**Polar metabolites in Eggerthella lenta cultures after 6 h in arginine-supplemented brain heart infusion**

Eggerthella lenta is an anaerobic gut bacterium that can use arginine as an energy source, converting it through citrulline to ornithine. It was grown anaerobically at 37 °C in brain heart infusion broth with extra L-arginine, and whole culture (cells plus medium) was extracted for hydrophilic-interaction LC-MS in positive ion mode.

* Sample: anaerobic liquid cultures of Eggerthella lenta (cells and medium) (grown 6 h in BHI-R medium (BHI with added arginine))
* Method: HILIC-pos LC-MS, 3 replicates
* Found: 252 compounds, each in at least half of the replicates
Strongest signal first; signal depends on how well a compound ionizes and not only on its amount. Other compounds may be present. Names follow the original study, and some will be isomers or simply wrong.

Phenylalanine; Leucine; Isoleucine; Tryptophan; Tyrosine; Valine; Arginine; beta-Alanine; GABA; Dimethylarginine; Glycine; Adenosine; Aminoisobutyric acid; Glycerophosphocholine; Pyroglutamic acid; Ile-Val; Choline; Citrulline; Ornithine; Prolylglycine; Betaine; SDMA.
Deoxycytidine; Lysine; Maltose; Ile-Ile; Arg-Leu; Lys-Ile; Proline; Ile-Pro; N-Acetylisoputreanine; Creatinine; Guanosine; Val-Ala; Tyramine; Methionine; Valyl-proline; Pro-Ala; Glycyl-proline; Inosine; Pantothenic acid; Biotin; Aspartyl-threonine; Ile-Gln.
Ile-Asn; Val-Lys; Phosphocholine; Glutamine; His-Leu; Arginyl-alanine; Carnitine; Arginyl-proline; Val-Arg; N-Acetylglutamic acid; Gly-Arg; Pro-Lys; Isoleucyl-Phenylalanine; Lys-Phe; Asn-Ile; Ile-Ser; Glu-Gly; Phenethylamine; Ile-Lys; Thr-Ile; Valyl-Methionine; Val-Phe.
Glutamic acid; Alanine; Ser-Pro; Alanyl-lysine; Leucyl-Tyrosine; Val-Glu; Isoleucyl-Alanine; Arg-Phe; Cytidine; Lys-Val; Phe-Leu; Ala-Phe; Ser-Phe; Ile-Trp; Val-Gln; Glycyl-Valine; Thr-Lys; Glu-Pro; Taurine; Met-Ile; Phe-Phe; Ile-Glu.
Harman; Gly-Gln; Valyl-Glycine; Phe-Gly; N6,N6,N6-Trimethyllysine; Lys-Gln; Asparagine; Arg-Met; Ser-Val; N-Acetylornithine; Nicotinic acid; Ile-Thr; Thr-Phe; Pro-Tyr; Histidine; Lysyl-Glycine; Ala-Ala; Hexose; Ala-Trp; C-Glycosyltryptophan; Phe-Arg; Threonine.
Valyl-Asparagine; Tyrosyl-Valine; Val-Ser; Methionine sulfoxide; Pro-Thr; Val-Tyr; Thr-Gly; Phe-Tyr; Pro-Phe; His-Phe; Histamine; Seryl-isoleucine; Dethiobiotin; Methionyl-Valine; N6-Acetyllysine; Thr-Gln; Tyr-Lys; Glutamyl-Alanine; His-Pro; Val-Asp; Valyl-tryptophan; Aspartic acid.
Asparaginyl-Valine; 5-Methylcytidine; Gln-Ala; Hydroxyproline; Carnosine; Trp-Ile; Cyclohexylamine; Ala-Met; His-Val; 3-Dehydroxycarnitine; Thr-Ser; Pipecolic acid; Met-Phe; Thr-Arg; Ser-Lys; N6,N6-Dimethyllysine; 5-Hydroxytryptophan; N1-Acetylspermidine; Tetradecylamine; Pro-His; Cytosine; Glu-Asn.
Ala-Thr; Thr-Ala; Arg-Val; N1,N8-Diacetylspermidine; Trp-Val; Phe-Thr; Serine; N-Acetylarginine; Sucrose; 7-Methylguanine; Methylguanidine; Pro-Pro; Glu-Gln; His-Tyr; N2,N2-Dimethylguanosine; Phe-Ser; N,N-Dimethylhexadecylamine; Trp-Gly; cAMP; N-Acetylphenylalanine; Thr-Thr; Gly-Ser.
Tyr-Pro; 1-Methylguanosine; 3-Methylhistidine; Ser-Gln; Asparaginyl-Lysine; Anserine; Phenylacetylglutamine; N-Acetylglutamine; Asn-Thr; 1-Methylguanine; Trigonelline; Tyr-Met; Thr-Glu; Pseudouridine; Thr-Tyr; Asparaginyl-Glutamic acid; N-Acetylmethionine; Xanthine; N-Acetylputrescine; Gly-Asp; Gln-Gly; N-Acetylserine.
Ser-Met; Asparaginyl-Alanine; N-Monomethylarginine; Lys-Glu; Trp-Met; Arg-Trp; 2-Methylguanosine; Pterin; Ser-Tyr; N-Acetylaspartic acid; Threonyl-Tryptophan; N-Acetylhistidine; 3-Methylhistamine; 5-Aminovaleric acid betaine; Tridecylamine; O-Ethylhomoserine; Gln-Phe; Trp-Phe; Phe-Trp; Proline betaine; Palmitoleoyl ethanolamide; Cadaverine.
Met-Gln; Tryptamine; 4-Acetamidobutanoic acid; N6-Methyllysine; 5-Methylcytosine; Trp-Thr; Tyrosyl-Tryptophan; Asp-Val; His-Thr; Met-Thr; Asp-Gln; Ectoine; Tyr-Asn; FAPy-adenine; Glu-Thr; Acetylcholine; Serotonin; Ser-Asn; Putrescine; Indole-4-carboxaldehyde; CAR 5:0; 3-Methoxyanthranilic acid.
Acisoga; 3-Hydroxynorvaline; N-Methylpipecolic acid; CAR 5:0;O; 3-Methoxytyramine; 5-Hydroxytryptophol; DOPA; Hippuric acid; 3-Hydroxyanthranilic acid; SPB 20:0;O2.

Free amino acids such as phenylalanine, leucine, isoleucine and tryptophan give the strongest signals, and many dipeptides follow. These mostly come from the digest-based medium rather than from the bacteria, so at this early time the profile largely reflects the broth. Signal strength also depends on how well each compound ionizes, so ranks are not a direct guide to concentration.